# Sus scrofa SON, SON DNA and RNA binding protein

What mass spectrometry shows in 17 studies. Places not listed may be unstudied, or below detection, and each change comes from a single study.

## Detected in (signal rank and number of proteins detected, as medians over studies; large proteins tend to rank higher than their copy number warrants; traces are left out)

- pancreatic ductal organoids | no. 1100 of 8300 (1 study)
- granulosa cells | no. 760 of 3700 (2 studies, 370 to 1200)
- endometrium | no. 990 of 5100 (1 study)
- cecum | no. 1200 of 3500 (1 study)
- liver | no. 1500 of 5600 (1 study)
- peripheral blood mononuclear cells | no. 1100 of 2800 (1 study)
- pancreas | no. 2000 of 6500 (2 studies, 1800 to 2100)
- lung | no. 1800 of 4600 (1 study)
- longissimus dorsi muscle | no. 2000 of 5100 (1 study)
- airway leukocytes | no. 1400 of 2400 (1 study)
- proximal colon | no. 1800 of 3500 (1 study)
- kidney | no. 1900 of 3300 (1 study)
- anterior pituitary cells | no. 2700 of 6400 (1 study)
- left ventricle | no. 2400 of 5000 (1 study)
- lung lower lobe | no. 1900 of 3200 (1 study)
- lung upper lobe | no. 1900 of 2900 (1 study)
- right ventricle | no. 2500 of 5000 (1 study)
- right atrium | no. 2700 of 5200 (1 study)
- lung | no. 2500 of 4200 (2 studies, 1300 to 3600)
- left atrium | no. 2900 of 5200 (1 study)

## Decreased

- longissimus dorsi muscle of large-body Lijiang pigs; 6 months vs 0 months old, large-body Lijiang pigs: 1.7x (n=3)